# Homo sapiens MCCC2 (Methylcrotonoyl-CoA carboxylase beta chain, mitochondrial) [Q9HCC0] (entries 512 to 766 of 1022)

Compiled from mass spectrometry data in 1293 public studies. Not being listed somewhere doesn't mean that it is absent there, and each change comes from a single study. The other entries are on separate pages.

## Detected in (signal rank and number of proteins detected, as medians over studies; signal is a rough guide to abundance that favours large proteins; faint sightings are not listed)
* AGS cells; #1900 of 5300 (3 studies, 1700 to 3000)
* double-positive cells; #2000 of 5800 (1 study)
* thyroid; #1200 of 1900 (3 studies, 710 to 1200)
* induced neurons; #1900 of 5400 (4 studies, 1200 to 1900)
* PL-21 cells; #2000 of 5700 (1 study)
* dorsolateral prefrontal cortex; #1400 of 2800 (1 study)
* astrocytes; #1800 of 4800 (2 studies, 1500 to 2100)
* HEK293 Flp-In cells; #2400 of 8400 (1 study)
* MNT-1 cells; #2000 of 5800 (2 studies)
* urothelial cells (Homo sapiens with BK polyomavirus); #2300 of 7500 (1 study)
* NIH:OVCAR-3 cells; #1900 of 4900 (1 study)
* H460 cells; #1800 of 4800 (2 studies)
* HFFF2 cells (Homo sapiens with Human betaherpesvirus 5); #2200 of 6800 (1 study)
* bone marrow mesenchymal stem cells; #2200 of 7100 (1 study)
* mature monocyte-derived dendritic cells (Homo sapiens with human herpesvirus 2); #1600 of 3800 (1 study)
* iPSC-derived endothelial cells; #2200 of 6700 (1 study)
* tumor pericytes; #2000 of 5600 (1 study)
* CHP-212 cells; #1200 of 1900 (1 study)
* ECRF24 cells; #1500 of 3300 (1 study)
* iPSC-derived dopaminergic neurons; #2500 of 8800 (1 study)
* Caki-1 cells; #1400 of 2800 (2 studies)
* MM6 cells; #2000 of 5900 (1 study)
* U2OS cells; #1900 of 5200 (18 studies, middle half 1400 to 2400)
* endothelial cells; #1800 of 4300 (1 study)
* neuroblastoma cells; #1700 of 3800 (1 study)
* RD cells (Homo sapiens with Enterovirus A71); #1400 of 2600 (1 study)
* melanoma; #2300 of 7300 (3 studies, 1600 to 2300)
* Capan-2 cells; #1300 of 2400 (3 studies, 980 to 1400)
* lymph node; #1200 of 2000 (1 study)
* hepatic progenitor cells; #1600 of 3400 (1 study)
* telencephalic organoids; #2100 of 5900 (1 study)
* blood platelets; #1600 of 3700 (2 studies, 1500 to 1800)
* intrahepatic cholangiocarcinoma cell lines; #1400 of 2700 (1 study)
* fibroblasts (Homo sapiens with Murine respirovirus); #2300 of 7300 (1 study)
* Expi293F cells; #1600 of 3400 (1 study)
* OCI cells; #1400 of 2600 (1 study)
* HD-MB03 cells; #1800 of 4300 (2 studies, 1400 to 2200)
* PC-3 and PC-3M cells; #1400 of 2600 (1 study)
* visceral adipose tissue; #1300 of 2400 (2 studies, 1100 to 1500)
* BxPC-3 cells; #1600 of 3300 (3 studies, 1200 to 1600)
* MOLM-13 cells; #2100 of 5800 (3 studies, 1400 to 2500)
* skull bone marrow; #1800 of 4300 (1 study)
* JHOC-5 cells; #2300 of 6900 (2 studies, 2100 to 2400)
* neural stem cells; #2500 of 8400 (2 studies, 1600 to 3500)
* HFFF2 cells; #2300 of 6700 (1 study)
* monocyte-derived mature dendritic cells (Homo sapiens with Human alphaherpesvirus 2); #1700 of 3900 (1 study)
* skin mast cells; #1500 of 2900 (1 study)
* parietal cortex; #1700 of 3700 (1 study)
* pleura; #2100 of 5500 (1 study)
* Caki-2 cells; #1600 of 3300 (1 study)
* brain organoids (Homo sapiens with Oropouche virus); #2000 of 5200 (1 study)
* Mono-Mac-6 cells; #2200 of 6000 (1 study)
* alveolar type 2 epithelial cells; #1400 of 2600 (1 study)
* cardiac endothelial cells; #2600 of 8400 (1 study)
* neural progenitor cells; #2400 of 7300 (3 studies, 2100 to 2600)
* pancreatic β-like cell spheroids; #1400 of 2400 (1 study)
* iPSC-derived neurons; #2300 of 6800 (6 studies, 1400 to 2900)
* mature monocyte-derived dendritic cells (Homo sapiens with human herpesvirus 1); #1700 of 3800 (1 study)
* SK-OV-3 cells; #1900 of 4400 (4 studies, 1700 to 2400)
* HAP1 cells; #2400 of 7100 (11 studies, middle half 1600 to 3600)
* neurons; #2200 of 5800 (1 study)
* pancreatic tumor; #2000 of 5100 (4 studies, 1500 to 2300)
* thrombus; #1400 of 2300 (1 study)
* PC-3 cells; #2200 of 5800 (10 studies, middle half 1900 to 2500)
* amygdala; #1200 of 1700 (1 study)
* cortical plate; #1500 of 2600 (1 study)
* KGN cells; #1900 of 4600 (2 studies, 1600 to 2300)
* neural stem cell spheroids; #1500 of 2600 (1 study)
* A1847 cells; #1900 of 4400 (1 study)
* HEL cells; #2100 of 5500 (1 study)
* bronchial epithelial cells (Homo sapiens with Severe acute respiratory syndrome-related coronavirus); #2100 of 5400 (1 study)
* mature monocyte-derived dendritic cells; #1800 of 3800 (1 study)
* monocyte-derived mature dendritic cells; #1800 of 3900 (1 study)
* SET-2 cells; #2200 of 5900 (1 study)
* fibroblasts; #2400 of 6800 (5 studies, 1400 to 3000)
* HSC-6 cells; #1700 of 3200 (1 study)
* P12-ICHIKAWA cells; #1700 of 3300 (1 study)
* HCT116 cells; #2200 of 5800 (27 studies, middle half 1900 to 2600)
* NLF cells; #1700 of 3600 (1 study)
* H1792 cells; #1600 of 2900 (1 study)
* LNCaP-abl cells; #1300 of 1900 (1 study)
* iPSC-derived podocytes; #1700 of 3400 (1 study)
* skin; #2000 of 4700 (5 studies, 200 to 2500)
* BEAS-2B cells; #2100 of 5100 (2 studies, 1100 to 3100)
* PANC-1 and stellate cell co-culture; #1400 of 2200 (1 study)
* temporal cortex; #2000 of 4800 (2 studies, 1900 to 2100)
* synovial fibroblasts; #2300 of 6000 (1 study)
* pheochromocytoma cells; #1800 of 3600 (1 study)
* EA.hy926 cells; #2600 of 7900 (2 studies, 2100 to 3100)
* pelvis; #2200 of 5400 (1 study)
* dermis; #1500 of 2500 (2 studies, 1200 to 1800)
* placental villi (Homo sapiens with Zika virus); #1700 of 3200 (1 study)
* DU145 cells; #2300 of 6200 (2 studies, 2100 to 2500)
* SUP-T1 cells; #1600 of 3100 (1 study)
* bronchial epithelial cells (Homo sapiens with Severe acute respiratory syndrome coronavirus 2); #2200 of 5400 (1 study)
* U937 cells; #2300 of 5800 (5 studies, 1300 to 2500)
* triple-negative breast cancer cells; #1400 of 2300 (1 study)
* HUVEC; #2600 of 7500 (4 studies, 2000 to 3700)
* metastatic tumor; #1400 of 2100 (1 study)
* HFF-1 cells; #2500 of 7200 (2 studies, 2500 to 2600)
* blood outgrowth endothelial cells; #2700 of 8300 (1 study)
* limbal epithelial stem cells; #1900 of 4100 (1 study)
* keratinocytes; #1900 of 4200 (5 studies, 1200 to 2200)
* JSQ-3 cells; #1700 of 3300 (1 study)
* intestinal organoid monolayers (Homo sapiens with microbial community); #2400 of 6300 (1 study)
* bone marrow mesenchymal stromal cells; #2100 of 4800 (2 studies, 1900 to 2300)
* anterior lens capsule; #2200 of 5500 (1 study)
* liver endothelial cells; #2800 of 8400 (1 study)
* CD8+ T cell clones; #1600 of 2800 (1 study)
* MRC-5 cells; #2300 of 5900 (1 study)
* SK-MEL-239 cells; #2100 of 4700 (1 study)
* pluripotent stem cells; #2300 of 5600 (1 study)
* breast cell lines; #1500 of 2300 (1 study)
* DKFZ-BT40 cells; #2300 of 5600 (1 study)
* sperm; #2200 of 5000 (3 studies, 1300 to 2600)
* RERF-LC-KJ cells; #1700 of 3300 (1 study)
* 1411H cells; #1400 of 2100 (1 study)
* dentate gyrus; #2100 of 4900 (1 study)
* SeAx cells; #1800 of 3500 (1 study)
* neuroepithelial stem cells; #1700 of 3200 (1 study)
* MRC-5 cells (Homo sapiens with Simian adenovirus Y25 with Severe acute respiratory syndrome coronavirus 2); #2400 of 5900 (1 study)
* HT-1080 cells; #2200 of 5000 (5 studies, 1800 to 2900)
* hTERT RPE-1 cells; #2600 of 7100 (3 studies, 1300 to 3300)
* CD3+ T cells; #1700 of 3100 (1 study)
* ALL-SIL cells; #1800 of 3300 (1 study)
* lentoid bodies; #2900 of 8700 (1 study)
* olfactory neuroepithelial cells; #1700 of 2900 (1 study)
* mesenchymal stem cells; #2200 of 4800 (4 studies, 1400 to 2400)
* H1975 cells; #1700 of 3000 (1 study)
* NCI-H1650 cells; #1800 of 3300 (1 study)
* SNU-387 cells; #2500 of 6300 (2 studies, 2100 to 2900)
* 1321N1 cells; #3200 of 11000 (1 study)
* meninges; #1600 of 2800 (2 studies, 1600 to 1700)
* sensorimotor cortex; #1800 of 3200 (1 study)
* middle temporal gyrus; #1800 of 3200 (1 study)
* RCC4 cells; #2500 of 6300 (1 study)
* coronary artery smooth muscle cells; #2000 of 4000 (1 study)
* Purkinje cells; #1800 of 3400 (1 study)
* OCI-AML3 cells; #2100 of 4300 (3 studies, 1900 to 2600)
* brain microvascular endothelial cells; #2200 of 4900 (5 studies, 2000 to 2600)
* internal thoracic artery endothelial cells; #1700 of 3000 (1 study)
* HCT-15 cells; #2400 of 5900 (2 studies, 1300 to 3500)
* small airway; #1600 of 2600 (1 study)
* SCC61 cells; #1800 of 3300 (1 study)
* dermal lymphatic endothelial cells; #2200 of 4600 (1 study)
* monocyte-derived mature dendritic cells (Homo sapiens with Human alphaherpesvirus 1); #2000 of 3900 (1 study)
* ARPE-19 cells; #2600 of 6600 (2 studies, 2000 to 3200)
* ascending colon; #1500 of 2300 (1 study)
* kidney endothelial cells; #3000 of 8500 (1 study)
* HGEK-16 gingival keratinocytes (Homo sapiens with Aggregatibacter actinomycetemcomitans); #1900 of 3300 (1 study)
* embryoid bodies; #2800 of 7200 (1 study)
* umbilical vein endothelial cells; #2400 of 5600 (4 studies, 1200 to 3200)
* Burkitt lymphoma tumor; #2300 of 4900 (1 study)
* PeTa cells; #2000 of 3700 (1 study)
* fibroblasts (Homo sapiens with human cytomegalovirus); #2600 of 6600 (1 study)
* mitral valve; #1800 of 3000 (1 study)
* NCI-H1568 cells; #2800 of 7200 (1 study)
* oral squamous cell carcinoma; #2200 of 4600 (1 study)
* BJ fibroblasts; #1600 of 2500 (1 study)
* HGEK-16 gingival keratinocytes (Homo sapiens with Aggregatibacter aphrophilus); #1900 of 3300 (1 study)
* HFF-1 cells (Homo sapiens with Human betaherpesvirus 5); #2300 of 5100 (1 study)
* esophageal epithelium; #1600 of 2500 (1 study)
* OCI-AML2 cells; #2400 of 5200 (2 studies, 2100 to 2600)
* articular chondrocytes; #2800 of 7200 (1 study)
* epithelial cells; #1800 of 2900 (1 study)
* midbrain organoids; #2200 of 4400 (2 studies, 1700 to 2700)
* HGEK-16 gingival keratinocytes; #1800 of 3100 (1 study)
* Jurkat cells; #2700 of 6500 (12 studies, middle half 2400 to 3200)
* RPTEC/TERT1 cells; #1900 of 3300 (2 studies, 1800 to 2100)
* H4 neuroglioma cells; #2000 of 3500 (1 study)
* iPSC-derived midbrain dopaminergic neurons; #2800 of 6800 (2 studies, 2600 to 2900)
* OE19 cells; #1900 of 3200 (1 study)
* IMR-32 cells; #1900 of 3200 (1 study)
* induced regulatory T cells; #2000 of 3500 (1 study)
* aortic smooth muscle cells; #2500 of 5300 (1 study)
* WPMY-1 cells; #1900 of 3100 (1 study)
* lung endothelial cells; #3200 of 8500 (1 study)
* podocytes; #1800 of 2900 (1 study)
* pancreatic cancer cell lines; #2000 of 3500 (1 study)
* thymus; #1900 of 3100 (1 study)
* platelets; #2000 of 3500 (3 studies, 1600 to 2100)
* H1944 cells; #1800 of 2700 (1 study)
* N/TERT keratinocytes; #2400 of 4700 (1 study)
* dermal fibroblasts; #2600 of 5800 (6 studies, 1900 to 3300)
* epithelium overlying fibroblastic foci; #1700 of 2500 (1 study)
* dental pulp stem cells; #2300 of 4400 (1 study)
* trophectoderm-like cells; #3200 of 8600 (1 study)
* BJ-5ta cells; #2800 of 6400 (1 study)
* HK-2 cells; #2400 of 4600 (2 studies, 1900 to 2800)
* muscle-tendon tissue; #1900 of 3000 (1 study)
* HFFF-TERT fibroblasts (Homo sapiens with human cytomegalovirus); #2700 of 5800 (1 study)
* HK-2 cells (Homo sapiens with Severe acute respiratory syndrome coronavirus 2); #2300 of 4300 (1 study)
* dermal microvascular endothelial cells; #2900 of 6700 (2 studies, 2700 to 3100)
* coronary artery endothelial cells; #2400 of 4700 (3 studies, 1700 to 3300)
* iris; #1900 of 2800 (1 study)
* HGEK-16 gingival keratinocytes (Homo sapiens with Aggregatibacter aphrophilus with Aggregatibacter actinomycetemcomitans); #2100 of 3300 (1 study)
* conventional CD4+ T cells; #2000 of 3000 (1 study)
* LM2 cells; #3100 of 7400 (1 study)
* naive pluripotent stem cells; #2400 of 4300 (1 study)
* LN-229 cells; #1900 of 2900 (1 study)
* regulatory T cells; #2000 of 3100 (1 study)
* CaOV3 cells; #2600 of 5000 (1 study)
* activated CD4+ T cells; #2200 of 3400 (1 study)
* cardiac fibroblasts; #2300 of 3900 (1 study)
* THP-1 cells (Homo sapiens with Mycobacterium marinum); #2000 of 3100 (1 study)
* imBMEP-A cells; #2200 of 3500 (1 study)
* olfactory mucosa; #2100 of 3300 (1 study)
* OMM2.5 cells; #2200 of 3400 (1 study)
* foreskin fibroblasts; #3200 of 7200 (1 study)
* skin fibroblasts; #2400 of 4100 (7 studies, 1000 to 3900)
* liver sinusoidal endothelial cells; #3100 of 6800 (1 study)
* carotid atherosclerotic plaque; #2500 of 4400 (1 study)
* ChiPS4 cells; #2400 of 3900 (1 study)
* head and neck squamous cell carcinoma tumor; #3700 of 9200 (1 study)
* colon cancer cells; #3000 of 6100 (1 study)
* epidermis of skin equivalent; #2300 of 3700 (1 study)
* gingival fibroblasts (Homo sapiens with Human alphaherpesvirus 1); #2800 of 5200 (1 study)
* aortic endothelial cells; #3000 of 6100 (2 studies, 2500 to 3600)
* brain endothelial cells; #3600 of 8500 (1 study)
* COR-L24 cells; #3600 of 8500 (1 study)
* HFF cells infected with parasites (Toxoplasma gondii with Homo sapiens); #2500 of 4000 (1 study)
* T cells; #2500 of 4000 (5 studies, 1100 to 2700)
* HFFF-TERT fibroblasts; #3300 of 6900 (2 studies)
* D283 Med cells; #3900 of 9600 (1 study)
* Tig120 fibroblasts; #2300 of 3500 (1 study)
* bone marrow stromal stem cells; #2400 of 3700 (1 study)
* AC16 cells; #3200 of 6500 (2 studies, 2500 to 4000)
* ES-2 cells; #2800 of 4800 (1 study)
* HFFF-TERT fibroblasts (Homo sapiens with Vaccinia virus); #3400 of 6900 (2 studies, 3400 to 3500)
* hematopoietic stem cells; #2400 of 3500 (1 study)
* SK-HEP-1 cells; #2500 of 3600 (1 study)
* intracellular in epithelial cells (Pseudomonas aeruginosa with Homo sapiens); #2700 of 4200 (1 study)
* skin-derived mast cells; #2700 of 4100 (1 study)
* NCI-H2030 cells; #3200 of 5600 (2 studies, 3100 to 3300)
* lung microvascular endothelial cells; #2900 of 4600 (1 study)
* pluripotent stem cell-derived neurons; #2700 of 4100 (1 study)
* BeWo b30 cells; #2700 of 4000 (1 study)
* LPS141 cells; #3500 of 6600 (1 study)
* myotubes; #3100 of 4800 (1 study)
* ERα-CALUX cells; #3100 of 4700 (1 study)
* blood neutrophils; #3200 of 5000 (1 study)
* neutrophils; #3300 of 5000 (1 study)
* hESC-derived organoids; #4000 of 7200 (1 study)

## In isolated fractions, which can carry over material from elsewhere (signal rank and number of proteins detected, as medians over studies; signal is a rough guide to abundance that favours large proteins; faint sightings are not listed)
* AMO-1 cells, cell surface; #56 of 3000 (2 studies, 51 to 60)
* liver, mitochondria; #29 of 480 (1 study)
* cingulate gyrus, sarkosyl-insoluble fraction; #52 of 1100 (1 study)
* SH-SY5Y cells, mitochondria; #92 of 3000 (1 study)
* K562 cells, mitochondria; #110 of 3100 (1 study)
* liver, RIPA-insoluble fraction; #80 of 1600 (1 study)
* RPMI 8226 cells, cell surface; #87 of 1700 (1 study)
* RS4;11 cells, cell surface; #51 of 570 (1 study)
* Brodmann area 39 cortex, sarkosyl-insoluble fraction; #94 of 1200 (1 study)
* kidney tubulointerstitium, extracellular matrix-enriched fraction; #140 of 1500 (1 study)
* 786-O cells, extracellular vesicles; #92 of 690 (1 study)
* plasma cells, cell surface; #220 of 3500 (1 study)